## Calmodulin (PLEOSDRAFT_1090792) in Pleurotus ostreatus

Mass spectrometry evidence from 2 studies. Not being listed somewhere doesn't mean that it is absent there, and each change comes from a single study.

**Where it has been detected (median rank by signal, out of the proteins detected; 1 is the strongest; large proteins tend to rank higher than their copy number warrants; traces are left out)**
cultured cells: rank 450 of 3500 (2 studies, 130 to 760)

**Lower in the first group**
Pleurotus ostreatus mycelium grown in submerged culture | xylose only vs glucose only as carbon source | 7.3× (n=2)
Pleurotus ostreatus mycelium grown in submerged culture | 30% glucose/70% xylose vs glucose only as carbon source | 1.6× (n=2)